Pseudomonas putida lptE LPS-assembly lipoprotein LptE

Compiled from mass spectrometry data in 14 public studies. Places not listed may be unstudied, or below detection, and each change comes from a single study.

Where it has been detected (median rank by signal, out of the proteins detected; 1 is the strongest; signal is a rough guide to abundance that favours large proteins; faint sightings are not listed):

- cultured cells [#370 of 2000 (14 studies, middle half 300 to 440)]

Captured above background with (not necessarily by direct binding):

- PQQ2 probe vs native PQQ [Pseudomonas putida KT2440 cells labeled in situ and enriched on streptavidin]: 3.8x (n=4)
- PQQ4 probe vs native PQQ [Pseudomonas putida KT2440 cells labeled in situ and enriched on streptavidin]: 2.5x (n=4)